# RABEP1 Rab GTPase-binding effector protein 1 in Homo sapiens [Q15276] (entries 1 to 217 of 652)

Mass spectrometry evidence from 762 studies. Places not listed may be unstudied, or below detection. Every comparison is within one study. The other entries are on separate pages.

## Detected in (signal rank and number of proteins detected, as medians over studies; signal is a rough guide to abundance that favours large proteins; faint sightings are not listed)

* MCF7 and T47D cells | no. 210 of 7400 (1 study)
* iPSC-derived neuronal cells | no. 270 of 7600 (1 study)
* neuroblastoma cells | no. 150 of 1600 (1 study)
* iPSC-derived neural cells | no. 370 of 8300 (1 study)
* foreskin fibroblasts | no. 420 of 7200 (1 study)
* prefrontal cortex | no. 450 of 8500 (1 study)
* JJN-3 cells | no. 490 of 8400 (1 study)
* brain organoids (Homo sapiens with Oropouche virus) | no. 410 of 5200 (1 study)
* embryoid bodies | no. 510 of 7200 (1 study)
* T-ALL cells | no. 540 of 7500 (1 study)
* synovial membrane | no. 610 of 7000 (1 study)
* mammary xenograft tumor (Homo sapiens with Mus musculus) | no. 680 of 8100 (1 study)
* OCI-Ly1 cells | no. 690 of 7900 (1 study)
* pleura | no. 590 of 5500 (1 study)
* NCI-H929 cells | no. 750 of 8500 (1 study)
* NALM-6 cells | no. 750 of 8100 (1 study)
* MEL202 R625G-DEG cells | no. 740 of 7900 (1 study)
* CHME3 cells | no. 520 of 3800 (1 study)
* BT-549 cells | no. 760 of 7000 (3 studies, 630 to 1600)
* mesangial cells | no. 750 of 6800 (1 study)
* medulla oblongata | no. 500 of 2900 (1 study)
* GSC456 glioblastoma stem cells | no. 790 of 7000 (1 study)
* skin-derived mast cells | no. 610 of 4100 (1 study)
* iPSC-derived retinal pigment epithelium | no. 850 of 7600 (1 study)
* skeletal muscle fibers | no. 450 of 2100 (4 studies, 91 to 1100)
* MRC-5 cells (Homo sapiens with Simian adenovirus Y25 with Severe acute respiratory syndrome coronavirus 2) | no. 770 of 5900 (1 study)
* LM2 cells | no. 860 of 7400 (1 study)
* KBM-7 cells | no. 930 of 7500 (1 study)
* temporal lobe | no. 660 of 3800 (1 study)
* cancer cell lines | no. 900 of 6900 (2 studies, 680 to 1100)
* 1BR3-hTERT cells | no. 1000 of 7400 (1 study)
* THP-1 macrophages (Homo sapiens with Vaccinia virus) | no. 1000 of 7200 (1 study)
* midbrain organoids | no. 840 of 4400 (2 studies)
* fibroblasts (Homo sapiens with Murine respirovirus) | no. 1100 of 7300 (1 study)
* embryonic stem cells | no. 1300 of 9000 (3 studies, 840 to 4200)
* dorsolateral prefrontal cortex | no. 710 of 2800 (1 study)
* kidney tubular epithelial cells | no. 1300 of 9200 (1 study)
* HFFF2 cells | no. 1100 of 6700 (1 study)
* HFFF-TERT fibroblasts (Homo sapiens with Human betaherpesvirus 5) | no. 1200 of 7000 (2 studies, 740 to 1600)
* urothelial cells (Homo sapiens with BK polyomavirus) | no. 1200 of 7500 (1 study)
* HFFF-TERT fibroblasts | no. 1200 of 6900 (2 studies, 840 to 1500)
* urothelial cells | no. 1200 of 7500 (1 study)
* iPSC-derived microglia | no. 990 of 4800 (2 studies, 540 to 1400)
* osteoblasts | no. 1200 of 7100 (1 study)
* renal proximal tubular epithelial cells | no. 1200 of 7500 (1 study)
* mature monocyte-derived dendritic cells (Homo sapiens with human herpesvirus 2) | no. 890 of 3800 (1 study)
* HFFF2 cells (Homo sapiens with Human betaherpesvirus 5) | no. 1200 of 6800 (1 study)
* 451Lu cells | no. 930 of 4000 (1 study)
* HFFF-TERT fibroblasts (Homo sapiens with human cytomegalovirus) | no. 1100 of 5800 (1 study)
* RC-K8 cells | no. 1300 of 7800 (1 study)
* TEX cells | no. 1200 of 6800 (1 study)
* parietal cortex | no. 910 of 3700 (1 study)
* renal proximal tubular epithelial cells (Homo sapiens with BK polyomavirus) | no. 1300 of 7500 (1 study)
* HFFF-TERT fibroblasts (Homo sapiens with Vaccinia virus) | no. 1300 of 6900 (2 studies, 950 to 1600)
* CA1 region of hippocampus | no. 1100 of 5300 (1 study)
* occipital cortex | no. 960 of 3800 (1 study)
* cortical organoids | no. 1100 of 4900 (4 studies, 670 to 1800)
* heart left ventricle | no. 1200 of 5500 (3 studies, 540 to 2200)
* endometrium | no. 1000 of 4000 (1 study)
* retinal pigment epithelium | no. 1400 of 7100 (1 study)
* SNU-C5 cells (Homo sapiens with Escherichia coli) | no. 1500 of 9100 (1 study)
* A-498 cells | no. 1400 of 7400 (1 study)
* right atrial appendage | no. 1000 of 3900 (1 study)
* osteosarcoma cells | no. 1400 of 7100 (1 study)
* entorhinal cortex | no. 1100 of 4800 (1 study)
* blood platelets | no. 1000 of 3700 (2 studies, 430 to 1600)
* SNU-C5 cells | no. 1500 of 8000 (1 study)
* pluripotent stem cell-derived neurons | no. 1100 of 4100 (1 study)
* UPMM2 cells | no. 950 of 3000 (1 study)
* mesenchymal stem cells | no. 1500 of 6900 (2 studies, 870 to 2000)
* Ewing sarcoma xenograft tumors (Homo sapiens with Mus musculus) | no. 1300 of 5600 (1 study)
* fibroblasts | no. 1500 of 7300 (3 studies, 1200 to 4500)
* ARPE-19 cells | no. 1600 of 8300 (1 study)
* SEM cells | no. 1600 of 8100 (1 study)
* fibroblasts (Homo sapiens with human cytomegalovirus) | no. 1500 of 6600 (1 study)
* white matter | no. 1300 of 5200 (2 studies, 1100 to 1500)
* choroid plexus organoids | no. 1400 of 6300 (1 study)
* neurons | no. 1400 of 5800 (1 study)
* hippocampus | no. 1200 of 4200 (3 studies, 720 to 1700)
* U1 cells (Homo sapiens with Human immunodeficiency virus 1) | no. 1500 of 6400 (1 study)
* cerebral cortex | no. 1400 of 5500 (4 studies, 720 to 2500)
* Ishikawa cells | no. 1300 of 5400 (2 studies, 770 to 1900)
* perirhinal cortex | no. 1300 of 4900 (1 study)
* SK-N-SH cells (Homo sapiens with Japanese encephalitis virus) | no. 1000 of 3200 (1 study)
* A549 cells (Homo sapiens with Simian adenovirus Y25 with Severe acute respiratory syndrome coronavirus 2) | no. 1500 of 6400 (1 study)
* premotor cortex | no. 1100 of 3700 (1 study)
* UPMD2 cells | no. 1100 of 3200 (1 study)
* double-positive cells | no. 1500 of 5800 (1 study)
* differentiated neural progenitor cells | no. 1500 of 5900 (1 study)
* iPSC-derived astrocytes (Homo sapiens with JC polyomavirus) | no. 1700 of 7600 (1 study)
* SK-MEL-28 cells | no. 2100 of 11000 (1 study)
* COR-L24 cells | no. 1800 of 8500 (1 study)
* valve interstitial cells | no. 1700 of 7600 (1 study)
* bone marrow mesenchymal stem cells | no. 1500 of 5500 (2 studies, 1400 to 1500)
* HLE-B3 cells | no. 1400 of 4600 (1 study)
* HCCLM3 cells | no. 1500 of 5800 (1 study)
* hippocampal graft (Homo sapiens with Mus musculus) | no. 1800 of 7600 (1 study)
* OCI-AML3 cells | no. 1500 of 5100 (2 studies, 730 to 2300)
* peripheral blood mononuclear cells | no. 1700 of 6100 (4 studies, 700 to 2500)
* pancreatic neuroendocrine neoplasm | no. 1800 of 7000 (1 study)
* melanoma | no. 1800 of 7400 (2 studies, 610 to 3100)
* TIG-3 cells | no. 1800 of 6700 (1 study)
* BeWo b30 cells | no. 1400 of 4000 (1 study)
* T47D cells | no. 1400 of 4300 (8 studies, middle half 910 to 1800)
* lentoid bodies | no. 2000 of 8700 (1 study)
* NB1 cells | no. 2000 of 8300 (2 studies, 550 to 3400)
* myoblasts (Homo sapiens with Zika virus) | no. 1300 of 3300 (1 study)
* iPSC-derived dopaminergic neurons | no. 2100 of 8800 (1 study)
* SaOS-2 cells | no. 1800 of 7000 (1 study)
* AC16 cells (Homo sapiens with Severe acute respiratory syndrome coronavirus 2) | no. 1500 of 4400 (1 study)
* sperm | no. 1600 of 5000 (3 studies, 980 to 4400)
* induced neurons | no. 1700 of 5900 (5 studies, 730 to 2700)
* iPSC-derived cortical neurons | no. 1700 of 5500 (2 studies, 1400 to 2000)
* ovarian clear cell carcinoma cells | no. 1800 of 6100 (1 study)
* K029A cells | no. 1900 of 6600 (1 study)
* MRC-5 cells | no. 1600 of 4700 (2 studies, 780 to 2400)
* CD34+ hematopoietic stem/progenitor cells | no. 2000 of 7000 (1 study)
* myoblasts | no. 1400 of 3400 (1 study)
* luminal progenitor cells | no. 1800 of 5800 (1 study)
* HCT-15 cells | no. 1800 of 5900 (2 studies, 1500 to 2100)
* right atrium | no. 1700 of 5200 (2 studies, 1200 to 2200)
* 143B cells | no. 1600 of 4500 (1 study)
* WM239A cells | no. 2000 of 7200 (1 study)
* U937 cells | no. 1800 of 5800 (5 studies, 900 to 2400)
* kidney tubulointerstitium | no. 2000 of 6800 (1 study)
* brain | no. 1600 of 4500 (4 studies, 680 to 2200)
* lymphoblastoid cells | no. 1500 of 3600 (2 studies, 1300 to 1600)
* hTERT RPE-1 cells | no. 2200 of 7800 (2 studies, 1400 to 2900)
* giant cell tumor of bone cells | no. 2100 of 7000 (1 study)
* BT-20 cells | no. 1900 of 6000 (2 studies, 1400 to 2400)
* nasal mucosa | no. 1600 of 4000 (1 study)
* medulloblastoma tumor | no. 2300 of 8300 (1 study)
* A549 cells (Homo sapiens with Severe acute respiratory syndrome coronavirus 2) | no. 1900 of 6000 (2 studies, 1200 to 2700)
* B-ALL cells | no. 1100 of 1800 (1 study)
* HT-1080 cells | no. 2300 of 8500 (2 studies, 1100 to 3500)
* MD55A3 cells | no. 2200 of 7700 (1 study)
* dermal lymphatic endothelial cells | no. 1700 of 4600 (1 study)
* middle temporal gyrus | no. 1400 of 3200 (1 study)
* colon cancer cells | no. 2000 of 6100 (1 study)
* frontal cortex | no. 1600 of 3900 (4 studies, 720 to 3600)
* anus | no. 1300 of 2600 (1 study)
* monocyte-derived mature dendritic cells (Homo sapiens with Human alphaherpesvirus 2) | no. 1600 of 3900 (1 study)
* Expi293F cells | no. 1500 of 3400 (1 study)
* testis | no. 2000 of 5700 (1 study)
* HCA2 fibroblasts | no. 1100 of 2000 (1 study)
* telencephalic organoids | no. 2000 of 5900 (1 study)
* NCI-H1568 cells | no. 2200 of 7200 (1 study)
* temporal cortex | no. 1800 of 4800 (2 studies)
* kidney cortex | no. 2000 of 6200 (1 study)
* cortical neurons | no. 1200 of 2200 (1 study)
* colon | no. 1800 of 4800 (3 studies, 1600 to 3600)
* coronary artery smooth muscle cells | no. 1600 of 3600 (2 studies, 1200 to 2000)
* GP2d cells | no. 2100 of 6200 (1 study)
* sensorimotor cortex | no. 1500 of 3200 (1 study)
* MDA-MB-231 cells | no. 2000 of 5600 (20 studies, middle half 1600 to 2600)
* pancreatic tumor | no. 2400 of 8200 (2 studies)
* SH-SY5Y cells | no. 2300 of 7500 (11 studies, middle half 1700 to 3700)
* Hep3B2.1-7 cells | no. 2200 of 6600 (1 study)
* Tig120 fibroblasts | no. 1600 of 3500 (1 study)
* 1321N1 cells | no. 2800 of 11000 (1 study)
* SD-1 cells | no. 2100 of 5700 (1 study)
* Ramos cells | no. 2200 of 6600 (3 studies, 1800 to 2700)
* medulloblastoma | no. 2400 of 7700 (2 studies, 2200 to 2500)
* cerebral organoids | no. 2100 of 5700 (8 studies, middle half 1600 to 2600)
* MOLT-4 cells | no. 2000 of 5600 (2 studies, 1300 to 2800)
* PL-21 cells | no. 2100 of 5700 (1 study)
* bone marrow plasma cells | no. 2100 of 5900 (1 study)
* UM-UC-3 cells | no. 2000 of 5200 (1 study)
* MM.1S cells | no. 2300 of 6800 (5 studies, 860 to 2700)
* A549-hACE2 cells | no. 2300 of 6700 (1 study)
* lung microvascular endothelial cells | no. 1900 of 4600 (1 study)
* U251 cells | no. 2000 of 5400 (3 studies, 1800 to 3200)
* cancer-associated fibroblasts | no. 2300 of 6700 (2 studies, 550 to 4000)
* subcutaneous adipose tissue | no. 1900 of 4800 (2 studies, 990 to 2900)
* A549 cells (Homo sapiens with Influenza A virus) | no. 2600 of 8800 (2 studies, 2000 to 3200)
* substantia nigra | no. 2000 of 5000 (2 studies, 1900 to 2100)
* RKO cells | no. 2200 of 6500 (6 studies, 270 to 3500)
* HMy2.C1R cells | no. 2500 of 7700 (1 study)
* cerebellum | no. 1700 of 3800 (3 studies, 1200 to 2400)
* SNU-423 cells | no. 2300 of 6600 (1 study)
* RS4;11 cells | no. 2100 of 5800 (1 study)
* left atrium | no. 2000 of 5300 (1 study)
* HCC1937 cells | no. 1800 of 4100 (1 study)
* teratoma | no. 1700 of 3400 (1 study)
* OCI-AML5 cells | no. 2200 of 5900 (1 study)
* iPSC-derived neurons | no. 2300 of 6600 (3 studies, 1500 to 3100)
* lung tumor | no. 2300 of 6600 (3 studies, 1100 to 3100)
* dermal fibroblasts | no. 2200 of 5700 (7 studies, 1400 to 4100)
* SET-2 cells | no. 2200 of 5900 (1 study)
* trigeminal ganglion | no. 1400 of 2300 (1 study)
* 293T cells (Homo sapiens with Severe acute respiratory syndrome coronavirus 2) | no. 2500 of 7600 (1 study)
* 293T cells | no. 2500 of 7600 (1 study)
* IMR-32 cells | no. 1600 of 3200 (1 study)
* patient-derived tumoroids | no. 2400 of 6600 (1 study)
* adipose tissue mast cells | no. 1600 of 3000 (1 study)
* memory T cells | no. 2200 of 5500 (1 study)
* breast tumor | no. 1900 of 4000 (4 studies, 1500 to 2200)
* A549-hACE2 cells (Homo sapiens with Severe acute respiratory syndrome coronavirus 2) | no. 2400 of 6700 (1 study)
* HAP1 cells | no. 2500 of 7100 (9 studies, middle half 1600 to 2900)
* thymus | no. 1600 of 3100 (1 study)
* dermal microvascular endothelial cells | no. 2400 of 6700 (2 studies, 1000 to 3800)
* platelets | no. 1700 of 3500 (3 studies, 1200 to 2600)
* Hs 578T cells | no. 2200 of 5600 (2 studies, 1200 to 3200)
* A549-ACE2 cells | no. 2200 of 5700 (2 studies, 1600 to 2900)
* soleus muscle | no. 2000 of 4700 (2 studies, 1700 to 2300)
* lymphoma cell lines | no. 2800 of 9100 (1 study)
* olfactory bulb | no. 1600 of 2700 (1 study)
* tumor | no. 2400 of 6200 (1 study)
* HEL cells | no. 2200 of 5500 (1 study)
* MDA-MB-468 cells | no. 2800 of 8800 (2 studies, 2200 to 3400)
* fibroblasts (Homo sapiens with Human betaherpesvirus 5) | no. 2500 of 6900 (1 study)
* THP-1 cells (Homo sapiens with Mycobacterium marinum) | no. 1700 of 3100 (1 study)
* glioblastoma cells | no. 2500 of 7200 (3 studies, 1200 to 3700)
* skin mast cells | no. 1600 of 2900 (1 study)
* umbilical cord blood | no. 1400 of 2200 (1 study)
* RCC4 cells | no. 2400 of 6300 (1 study)
* motor cortex | no. 1700 of 3000 (1 study)